## SQDG 18:1_18:3

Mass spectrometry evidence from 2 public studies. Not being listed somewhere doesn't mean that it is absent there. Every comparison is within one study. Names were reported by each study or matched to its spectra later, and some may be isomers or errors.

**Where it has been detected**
aerial parts (Arabidopsis thaliana); 1 study
fruit (Fragaria x ananassa); 1 study
leaf (Lactuca sativa); 1 study
leaf (Ocimum basilicum); 1 study
aerial parts (Oryza sativa); 1 study
aerial parts (Solanum melongena); 1 study